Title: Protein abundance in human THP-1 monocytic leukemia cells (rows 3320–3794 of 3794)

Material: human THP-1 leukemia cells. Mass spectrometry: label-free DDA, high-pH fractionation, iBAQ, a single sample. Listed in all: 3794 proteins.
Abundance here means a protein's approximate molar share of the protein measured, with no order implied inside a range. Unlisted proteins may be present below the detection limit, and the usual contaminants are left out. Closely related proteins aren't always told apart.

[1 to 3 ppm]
gene	description
ACBD6	Acyl-CoA-binding domain-containing protein 6
ADNP	Activity-dependent neuroprotector homeobox protein
AKAP11	A-kinase anchor protein 11
ALDH3A2	Aldehyde dehydrogenase family 3 member A2
ALKBH1	Nucleic acid dioxygenase ALKBH1
ANKFY1	Rabankyrin-5
APAF1	Apoptotic protease-activating factor 1
APLP2	Amyloid beta precursor like protein 2
ARAF	Serine/threonine-protein kinase A-Raf
ARFIP1	Arfaptin-1
ARHGEF18	Rho guanine nucleotide exchange factor 18
ARID2	AT-rich interactive domain-containing protein 2
ARMC5	Armadillo repeat-containing protein 5
ARPC1B	Actin related protein 2/3 complex subunit 1B
ATXN2	Ataxin-2
BRAT1	Integrator complex assembly factor BRAT1
BRD3	Bromodomain-containing protein 3
CCDC174	Coiled-coil domain-containing protein 174
CEBPE	CCAAT/enhancer-binding protein epsilon
CEP72	Centrosomal protein of 72 kDa
CGGBP1	CGG triplet repeat-binding protein 1
CHD7	Chromodomain-helicase-DNA-binding protein 7
CLASP2	CLIP-associating protein 1
CMPK2	UMP-CMP kinase 2, mitochondrial
COG1	Conserved oligomeric Golgi complex subunit 1
COG4	Conserved oligomeric Golgi complex subunit 4
CPEB4	Cytoplasmic polyadenylation element-binding protein 4
CRK	Adapter molecule crk
CRNKL1	Crooked neck-like protein 1
CSTF3	Cleavage stimulation factor subunit 3
DBR1	Lariat debranching enzyme
DFFB	DNA fragmentation factor subunit beta
DGKZ	Diacylglycerol kinase zeta
DHX38	Pre-mRNA-splicing factor ATP-dependent RNA helicase PRP16
DIAPH3	Protein diaphanous homolog 3
DMXL1	DmX-like protein 1
DMXL2	DmX-like protein 2
DNA2	DNA replication ATP-dependent helicase/nuclease DNA2
DNAJC3	DnaJ homolog subfamily C member 3
DNMT3A	DNA (cytosine-5)-methyltransferase 3A
DOCK9	Dedicator of cytokinesis protein 9
EHMT1	Histone-lysine N-methyltransferase EHMT1
EMB	Embigin
EML3	Echinoderm microtubule-associated protein-like 3
EMSY	BRCA2-interacting transcriptional repressor EMSY
ERF	ETS domain-containing transcription factor ERF
ERLEC1	Endoplasmic reticulum lectin 1
ESS2	Splicing factor ESS-2 homolog
FAM91A1	Protein FAM91A1
FASTKD5	FAST kinase domain-containing protein 5, mitochondrial
FBXO4	F-box only protein 4
FKBP7	Peptidyl-prolyl cis-trans isomerase FKBP7
GAA	Lysosomal alpha-glucosidase
GABPA	GA-binding protein alpha chain
GCLC	Glutamate--cysteine ligase catalytic subunit
GDAP2	Ganglioside-induced differentiation-associated protein 2
GGA3	ADP-ribosylation factor-binding protein GGA3
GOLPH3L	Golgi phosphoprotein 3-like
GPT2	Alanine aminotransferase 2
GRK6	G protein-coupled receptor kinase 6
HCCS	Holocytochrome c-type synthase
HDAC4	Histone deacetylase 4
HDHD3	Haloacid dehalogenase-like hydrolase domain-containing protein 3
HERC1	Probable E3 ubiquitin-protein ligase HERC1
HERC2	E3 ubiquitin-protein ligase HERC2
HSCB	Iron-sulfur cluster co-chaperone protein HscB
IBTK	Inhibitor of Bruton tyrosine kinase
INPP4A	Inositol polyphosphate-4-phosphatase type I A
INPP4B	Inositol polyphosphate 4-phosphatase type II
INPP5B	Type II inositol 1,4,5-trisphosphate 5-phosphatase
INPPL1	Phosphatidylinositol 3,4,5-trisphosphate 5-phosphatase 2
INTS7	Integrator complex subunit 7
INTS8	Integrator complex subunit 8
IQGAP3	Ras GTPase-activating-like protein IQGAP3
JAK2	Tyrosine-protein kinase JAK2
KANSL3	KAT8 regulatory NSL complex subunit 3
KDM4A	Lysine-specific demethylase 4A
KIAA0415	KIAA0415 gene product
KIF1A	Kinesin-like protein KIF1A
KYNU	Kynureninase
LIMK2	LIM domain kinase 2
LRIF1	Ligand-dependent nuclear receptor-interacting factor 1
LSP1	Lymphocyte-specific protein 1
MAEA	Macrophage erythroblast attacher
MAN2A1	Alpha-mannosidase 2
MAP1A	Microtubule-associated protein 1A
MARK3	MAP/microtubule affinity-regulating kinase 3
MASTL	Serine/threonine-protein kinase greatwall
MEX3C	RNA-binding E3 ubiquitin-protein ligase MEX3C
MICALL1	MICAL-like protein 1
MLXIP	MLX-interacting protein
MRPS5	Small ribosomal subunit protein uS5m
MRTFB	Myocardin-related transcription factor B
MTCL2	Microtubule cross-linking factor 2
MTMR10	Myotubularin-related protein 10
MTMR6	Phosphatidylinositol-3,5-bisphosphate 3-phosphatase MTMR6
MTSS2	Protein MTSS 2
MYO19	Unconventional myosin-XIX
NAV1	Neuron navigator 1
NCF1/NCF1B/NCF1C	Neutrophil cytosol factor 1
NCOA2	Nuclear receptor coactivator 2
NCOR2	Nuclear receptor corepressor 2
NF1	Neurofibromin
NHEJ1	Non-homologous end-joining factor 1
NIBAN1	Protein Niban 1
NOL4L	Nucleolar protein 4-like
NSMAF	Protein FAN
OCRL	Inositol polyphosphate 5-phosphatase OCRL
PACS1	Phosphofurin acidic cluster sorting protein 1
PACSIN1	Protein kinase C and casein kinase substrate in neurons protein 1
PCF11	Pre-mRNA cleavage complex 2 protein Pcf11
PCYOX1L	Prenylcysteine oxidase 1-like
PHC2	Polyhomeotic-like protein 2
PIEZO1	Piezo-type mechanosensitive ion channel component 1
PIK3CA	Phosphatidylinositol 4,5-bisphosphate 3-kinase catalytic subunit alpha isoform
PIP4K2C	Phosphatidylinositol 5-phosphate 4-kinase type-2 gamma
PLEKHA2	Pleckstrin homology domain-containing family A member 2
PLEKHA5	Pleckstrin homology domain-containing family A member 5
PLEKHG4	Puratrophin-1
PLEKHM2	Pleckstrin homology domain-containing family M member 2
POC1A	POC1 centriolar protein homolog A
POLR2C/COBLL1	DNA-directed RNA polymerase II subunit RPB3
PPP6R2	Serine/threonine-protein phosphatase 6 regulatory subunit 2
PRDM10	PR domain zinc finger protein 10
PRMT9	Protein arginine N-methyltransferase 9
PTEN	Phosphatidylinositol 3,4,5-trisphosphate 3-phosphatase and dual-specificity protein phosphatase PTEN
PTGR1	Prostaglandin reductase 1
PUM2	Pumilio homolog 2
RAD54L2	Helicase ARIP4
RAPGEF1	Rap guanine nucleotide exchange factor 1
RASA3	Ras GTPase-activating protein 3
RBBP6	E3 ubiquitin-protein ligase RBBP6
RECQL5	ATP-dependent DNA helicase Q5
RMI1	RecQ-mediated genome instability protein 1
RSBN1L	Lysine-specific demethylase RSBN1L
RTF1	RNA polymerase-associated protein RTF1 homolog
SAMD4B	Protein Smaug homolog 2
SBF1	Myotubularin-related protein 5
SCFD2	Sec1 family domain-containing protein 2
SEC23A	Protein transport protein Sec23A
SEC24D	Protein transport protein Sec24D
SETDB1	Histone-lysine N-methyltransferase SETDB1
SHPRH	E3 ubiquitin-protein ligase SHPRH
SMARCA2	SWI/SNF-related matrix-associated actin-dependent regulator of chromatin subfamily A member 2
SMG8	Nonsense-mediated mRNA decay factor SMG8
SNX33	Sorting nexin-33
SPATS2L	SPATS2-like protein
ST6GAL1	Beta-galactoside alpha-2,6-sialyltransferase 1
STK35/PDIK1L	Serine/threonine-protein kinase 35
SYNJ1	Synaptojanin-1
SYTL4	Synaptotagmin-like protein 4
TDP1	Tyrosyl-DNA phosphodiesterase 1
TIAL1	Nucleolysin TIAR
TLK2	Serine/threonine-protein kinase tousled-like 2
TMEM131L	Transmembrane protein 131-like
TMF1	TATA element modulatory factor
TNFRSF8	Tumor necrosis factor receptor superfamily member 8
TNIK	TRAF2 and NCK-interacting protein kinase
TNRC6B	Trinucleotide repeat-containing gene 6B protein
TRIM11	E3 ubiquitin-protein ligase TRIM11
TRMT5	tRNA (guanine(37)-N(1))-methyltransferase
TRPV2	Transient receptor potential cation channel subfamily V member 2
TTC14	Tetratricopeptide repeat protein 14
TUBGCP6	Gamma-tubulin complex component 6
UBE2N	Ubiquitin-conjugating enzyme E2 N
UBR1	E3 ubiquitin-protein ligase UBR1
UBR2	E3 ubiquitin-protein ligase UBR2
UGGT1	UDP-glucose:glycoprotein glucosyltransferase 1
USP22/USP27X	Ubiquitin carboxyl-terminal hydrolase 22
USP32	Ubiquitin carboxyl-terminal hydrolase 32
USP48	Ubiquitin carboxyl-terminal hydrolase 48
VAV1	Proto-oncogene vav
VWA8	von Willebrand factor A domain-containing protein 8
WDR11	WD repeat-containing protein 11
WDR73	Integrator complex assembly factor WDR73
XRN1	5'-3' exoribonuclease 1
ZBTB21	Zinc finger and BTB domain-containing protein 21
ZC3H7A	Zinc finger CCCH domain-containing protein 7A
ZCCHC8	Zinc finger CCHC domain-containing protein 8
ZMYND8	MYND-type zinc finger-containing chromatin reader ZMYND8
ZNF318	Zinc finger protein 318
ZNF581	Zinc finger protein 581
ZNF587/ZNF587B/ZNF417/…	Zinc finger protein 587
ZNF644	Zinc finger protein 644
ZNF7	Zinc finger protein 7
ZNF8	Zinc finger protein 8
ZNHIT6	Box C/D snoRNA protein 1

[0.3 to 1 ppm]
gene_name	protein_name
AARSD1	Alanyl-tRNA editing protein Aarsd1
ABCC1	Multidrug resistance-associated protein 1
ACAP2	Arf-GAP with coiled-coil, ANK repeat and PH domain-containing protein 2
ADAM17	Disintegrin and metalloproteinase domain-containing protein 17
ADARB1	Double-stranded RNA-specific editase 1
AGO1/AGO4	Protein argonaute-1
AHDC1	Transcription factor Gibbin
ALCAM	CD166 antigen
AMBRA1	Activating molecule in BECN1-regulated autophagy protein 1
ANKRD11	Ankyrin repeat domain-containing protein 11
ANKRD13B	Ankyrin repeat domain-containing protein 13B
ANKRD27	Ankyrin repeat domain-containing protein 27
ANKRD44	Serine/threonine-protein phosphatase 6 regulatory ankyrin repeat subunit B
ANKRD50	Ankyrin repeat domain-containing protein 50
ANKS1A	Ankyrin repeat and SAM domain-containing protein 1A
ARHGAP35	Rho GTPase-activating protein 35
ARHGAP45	Rho GTPase-activating protein 45
ARHGAP6	Rho GTPase-activating protein 6
ARID1B	AT-rich interactive domain-containing protein 1B
ASAP1	Arf-GAP with SH3 domain, ANK repeat and PH domain-containing protein 1
ASPM	Abnormal spindle-like microcephaly-associated protein
ATAD2B	ATPase family AAA domain-containing protein 2B
ATG2A	Autophagy-related protein 2 homolog A
ATG2B	Autophagy-related protein 2 homolog B
ATM	Serine-protein kinase ATM
ATP11C	Phospholipid-transporting ATPase IG
ATP7B	Copper-transporting ATPase 2
ATRX	Transcriptional regulator ATRX
BAG3	BAG family molecular chaperone regulator 3
BCOR	BCL-6 corepressor
BLTP2	Bridge-like lipid transfer protein family member 2
CAPN15	Calpain-15
CAPN7	Calpain-7
CASK	Peripheral plasma membrane protein CASK
CASP10	Caspase-10
CD4	T-cell surface glycoprotein CD4
CDAN1	Codanin-1
CDC42BPA	Serine/threonine-protein kinase MRCK alpha
CDC7	Cell division cycle 7-related protein kinase
CDKAL1	Threonylcarbamoyladenosine tRNA methylthiotransferase
CEP131	Centrosomal protein of 131 kDa
CEP135	Centrosomal protein of 135 kDa
CEP170	Centrosomal protein of 170 kDa
CHML	Rab proteins geranylgeranyltransferase component A 2
CHSY1	Chondroitin sulfate synthase 1
CMIP	C-Maf-inducing protein
CNOT6L	CCR4-NOT transcription complex subunit 6-like
CNP	2',3'-cyclic-nucleotide 3'-phosphodiesterase
CREBBP	CREB-binding protein
CRYBG3	Very large A-kinase anchor protein
CSPP1	Centrosome and spindle pole-associated protein 1
CTDP1	RNA polymerase II subunit A C-terminal domain phosphatase
CUX1	Homeobox protein cut-like 1
DAGLB	Diacylglycerol lipase-beta
DAXX	Death domain-associated protein 6
DHX32	Putative pre-mRNA-splicing factor ATP-dependent RNA helicase DHX32
DIAPH2	Protein diaphanous homolog 2
DIP2A	Disco-interacting protein 2 homolog A
DIS3L2	DIS3-like exonuclease 2
DMTN	Dematin
DOCK11	Dedicator of cytokinesis protein 11
DOCK2	Dedicator of cytokinesis protein 2
DOCK6	Dedicator of cytokinesis protein 6
DSTYK	Dual serine/threonine and tyrosine protein kinase
DTX3L	E3 ubiquitin-protein ligase DTX3L
DUSP11	RNA/RNP complex-1-interacting phosphatase
EDEM2	ER degradation-enhancing alpha-mannosidase-like protein 2
EDRF1	Erythroid differentiation-related factor 1
EEPD1	Endonuclease/exonuclease/phosphatase family domain-containing protein 1
EFL1	Elongation factor-like GTPase 1
EHMT2	Histone-lysine N-methyltransferase EHMT2
EIF2AK4	eIF-2-alpha kinase GCN2
EIF4G3	Eukaryotic translation initiation factor 4 gamma 3
ELAVL2	ELAV-like protein 2
ERAP2	Endoplasmic reticulum aminopeptidase 2
ERCC1	DNA excision repair protein ERCC-1
ERCC5	DNA excision repair protein ERCC-5
ERCC6L	DNA excision repair protein ERCC-6-like
ESF1	ESF1 homolog
ESPL1	Separin
EVI5L	EVI5-like protein
FANCD2	Fanconi anemia group D2 protein
FBRSL1	Fibrosin like 1
FCHSD2	F-BAR and double SH3 domains protein 2
FNBP4	Formin-binding protein 4
GCC2	GRIP and coiled-coil domain-containing protein 2
GLMN	Glomulin
GPCPD1	Glycerophosphocholine phosphodiesterase GPCPD1
GULP1	PTB domain-containing engulfment adapter protein 1
HAUS6	HAUS augmin-like complex subunit 6
HDAC7	Histone deacetylase 7
HECTD4	Probable E3 ubiquitin-protein ligase HECTD4
HELB	DNA helicase B
HELZ	Probable helicase with zinc finger domain
HPS3	BLOC-2 complex member HPS3
HTT	Huntingtin
IFT172	Intraflagellar transport protein 172 homolog
IQSEC1	IQ motif and SEC7 domain-containing protein 1
ITGAV	Integrin alpha-V
JMJD1C	Probable JmjC domain-containing histone demethylation protein 2C
KAT5	Histone acetyltransferase KAT5
KAT6A	Histone acetyltransferase KAT6A
KBTBD8	Kelch repeat and BTB domain-containing protein 8
KCMF1	E3 ubiquitin-protein ligase KCMF1
KDM5A	Lysine-specific demethylase 5A
KDM7A	Lysine-specific demethylase 7A
KHNYN	Protein KHNYN
KIF13A	Kinesin-like protein KIF13A
KIF13B	Kinesin-like protein KIF13B
KIF20B	Kinesin-like protein KIF20B
KIF21B	Kinesin-like protein KIF21B
KIZ	Centrosomal protein kizuna
KMT2B	Histone-lysine N-methyltransferase 2B
KMT2D	Histone-lysine N-methyltransferase 2D
LCOR	Ligand-dependent corepressor
LPCAT2	Lysophosphatidylcholine acyltransferase 2
LYSMD2	LysM and putative peptidoglycan-binding domain-containing protein 2
MADD	MAP kinase-activating death domain protein
MAP3K1	Mitogen-activated protein kinase kinase kinase 1
MAP3K20	Mitogen-activated protein kinase kinase kinase 20
MAP4K5	Mitogen-activated protein kinase kinase kinase kinase 5
MAP7D3	MAP7 domain-containing protein 3
MAST2	Microtubule-associated serine/threonine-protein kinase 2
MECR	Enoyl-[acyl-carrier-protein] reductase, mitochondrial
MED1	Mediator of RNA polymerase II transcription subunit 1
MLH1	DNA mismatch repair protein Mlh1
MMUT	Methylmalonyl-CoA mutase, mitochondrial
MORC2	ATPase MORC2
MORC3	MORC family CW-type zinc finger protein 3
MPHOSPH8	M-phase phosphoprotein 8
MPRIP	Myosin phosphatase Rho-interacting protein
MTMR3	Phosphatidylinositol-3,5-bisphosphate 3-phosphatase MTMR3
MYO1D	Unconventional myosin-Id
MYO1G	Unconventional myosin-Ig
MYO9B	Unconventional myosin-IXb
NBEAL2	Neurobeachin-like protein 2
NCOA7	Nuclear receptor coactivator 7
NCOR1	Nuclear receptor corepressor 1
NFATC1	Nuclear factor of activated T-cells, cytoplasmic 1
NFX1	Transcriptional repressor NF-X1
NRDE2	Nuclear exosome regulator NRDE2
NSD2	Histone-lysine N-methyltransferase NSD2
NUCB1	Nucleobindin-1
OFD1	Centriole and centriolar satellite protein OFD1
OGA	Protein O-GlcNAcase
OXR1	Oxidation resistance protein 1
PATL1	Protein PAT1 homolog 1
PATZ1	POZ-, AT hook-, and zinc finger-containing protein 1
PCNT	Pericentrin
PHKA2	Phosphorylase b kinase regulatory subunit alpha, liver isoform
PHLPP1	PH domain leucine-rich repeat-containing protein phosphatase 1
PIAS2	E3 SUMO-protein ligase PIAS2
PIKFYVE	1-phosphatidylinositol 3-phosphate 5-kinase
PLD1	Phospholipase D1
PLXNB2	Plexin-B2
PMS2	Mismatch repair endonuclease PMS2
POLR3A	DNA-directed RNA polymerase III subunit RPC1
PRKCQ	Protein kinase C theta type
PSD4	PH and SEC7 domain-containing protein 4
PTAR1	Protein prenyltransferase alpha subunit repeat-containing protein 1
PXN	Paxillin
PYGB	Glycogen phosphorylase, brain form
RAB1B/RAB1C	Ras-related protein Rab-1B
RAB32	Ras-related protein Rab-32
RAB3IL1	Guanine nucleotide exchange factor for Rab-3A
RAI14	Ankycorbin
RFX5	DNA-binding protein RFX5
RIC8A	Chaperone Ric-8A
RIPK1	Receptor-interacting serine/threonine-protein kinase 1
RNASEL	2-5A-dependent ribonuclease
RNF123	E3 ubiquitin-protein ligase RNF123
RPAP2	Putative RNA polymerase II subunit B1 CTD phosphatase RPAP2
RTEL1	Regulator of telomere elongation helicase 1
RUBCN	Run domain Beclin-1-interacting and cysteine-rich domain-containing protein
SCYL2	SCY1-like protein 2
SCYL3	Protein-associating with the carboxyl-terminal domain of ezrin
SELENOO	Protein adenylyltransferase SelO, mitochondrial
SEPT7	Septin-7
SET/SETSIP	Protein SET
SHCBP1	SHC SH2 domain-binding protein 1
SIDT2	SID1 transmembrane family member 2
SKIC2	Superkiller complex protein 2
SLC12A4	Solute carrier family 12 member 4
SLC38A10	Solute carrier family 38 member 10
SMARCAD1	SWI/SNF-related matrix-associated actin-dependent regulator of chromatin subfamily A containing DEAD/H box 1
SMC6	Structural maintenance of chromosomes protein 6
SMG5	Nonsense-mediated mRNA decay factor SMG5
SORBS1	Sorbin and SH3 domain-containing protein 1
SPATS2	Spermatogenesis-associated serine-rich protein 2
SPECC1	Cytospin-B
SRCAP	Helicase SRCAP
SRGAP2	SLIT-ROBO Rho GTPase-activating protein 2
STK10	Serine/threonine-protein kinase 10
STK40	Serine/threonine-protein kinase 40
SYK	Tyrosine-protein kinase SYK
SYNE3	Nesprin-3
TAP2	Antigen peptide transporter 2
TBC1D22B	TBC1 domain family member 22B
THNSL1	Threonine synthase-like 1
TLR2	Toll-like receptor 2
TMEM131	Transmembrane protein 131
TNRC6A	Trinucleotide repeat-containing gene 6A protein
TOPBP1	DNA topoisomerase 2-binding protein 1
TRAPPC9	Trafficking protein particle complex subunit 9
TRIM26	Tripartite motif-containing protein 26
TRMT1L	tRNA (guanine(27)-N(2))-dimethyltransferase
TRNT1	CCA tRNA nucleotidyltransferase 1, mitochondrial
TRPS1	Zinc finger transcription factor Trps1
TSPAN13/TSPAN31	Tetraspanin-13
UBXN7	UBX domain-containing protein 7
UGCG	Ceramide glucosyltransferase
ULK1	Serine/threonine-protein kinase ULK1
USP33	Ubiquitin carboxyl-terminal hydrolase 33
USP34	Ubiquitin carboxyl-terminal hydrolase 34
USP4	Ubiquitin carboxyl-terminal hydrolase 4
VEZT	Vezatin
VPS13C	Intermembrane lipid transfer protein VPS13C
VPS8	Vacuolar protein sorting-associated protein 8 homolog
WDFY1	WD repeat and FYVE domain-containing protein 1
WDR81	WD repeat-containing protein 81
XPA	DNA repair protein complementing XP-A cells
YTHDC1	YTH domain-containing protein 1
ZBTB16	Zinc finger and BTB domain-containing protein 16
ZBTB48	Zinc finger and BTB domain-containing protein 48
ZFPM2	Zinc finger protein ZFPM2
ZMYM1	Zinc finger MYM-type protein 1
ZNF142	Zinc finger protein 142
ZNF420	Zinc finger protein 420
ZNF526	Zinc finger protein 526
ZNF569	Zinc finger protein 569
ZNF732	Zinc finger protein 732
ZNFX1	NFX1-type zinc finger-containing protein 1
ZSCAN12	Zinc finger and SCAN domain-containing protein 12
ZYG11B	Protein zyg-11 homolog B
ZZEF1	Zinc finger ZZ-type and EF-hand domain-containing protein 1

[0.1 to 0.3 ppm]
gene	name
AGO3	Protein argonaute-3
ANKRD52	Serine/threonine-protein phosphatase 6 regulatory ankyrin repeat subunit C
APC	Adenomatous polyposis coli protein
BRD8	Bromodomain-containing protein 8
BRIP1	Fanconi anemia group J protein
CCNB1	G2/mitotic-specific cyclin-B1
CLIP1	CAP-Gly domain-containing linker protein 1
COG6	Conserved oligomeric Golgi complex subunit 6
ECT2	Protein ECT2
EIF4ENIF1	Eukaryotic translation initiation factor 4E transporter
EPC1/ASXL2	Enhancer of polycomb homolog 1
FAAP100	Fanconi anemia core complex-associated protein 100
FAM193A	Protein FAM193A
FBXO11	F-box only protein 11
FMNL1	Formin-like protein 1
GON4L	GON-4-like protein
ITPR2	Inositol 1,4,5-trisphosphate-gated calcium channel ITPR2
KMT2A	Histone-lysine N-methyltransferase 2A
MARF1	Meiosis regulator and mRNA stability factor 1
MAST4	Microtubule-associated serine/threonine-protein kinase 4
MED13L	Mediator of RNA polymerase II transcription subunit 13-like
METTL13	eEF1A lysine and N-terminal methyltransferase
MFN1	Mitofusin-1
MTMR12	Myotubularin-related protein 12
MYCBP2	E3 ubiquitin-protein ligase MYCBP2
MYH14	Myosin-14
NOTCH1	Neurogenic locus notch homolog protein 1
PAK1	Serine/threonine-protein kinase PAK 1
PHF3	PHD finger protein 3
POLR2A	DNA-directed RNA polymerase II subunit RPB1
PPP1R12C	Protein phosphatase 1 regulatory subunit 12C
PRDM2	PR domain zinc finger protein 2
RAB11FIP1	Rab11 family-interacting protein 1
SETX	Probable helicase senataxin
SKIC3	Superkiller complex protein 3
SMG1	Serine/threonine-protein kinase SMG1
SPEN	Msx2-interacting protein
TANC1	Protein TANC1
TCF20	Transcription factor 20
TICRR	Treslin
TNRC18	Trinucleotide repeat-containing gene 18 protein
TRIP11	Thyroid receptor-interacting protein 11
TTF2	Transcription termination factor 2
TUT4	Terminal uridylyltransferase 4
VPS13D	Intermembrane lipid transfer protein VPS13D
WDR59	GATOR2 complex protein WDR59
XRCC3	DNA repair protein XRCC3
ZNF106	Zinc finger protein 106
ZNF202	Zinc finger protein 202
ZNF592	Zinc finger protein 592

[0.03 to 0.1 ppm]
gene	name
CENPE	Centromere-associated protein E
CEP350	Centrosome-associated protein 350
SETD1A	Histone-lysine N-methyltransferase SETD1A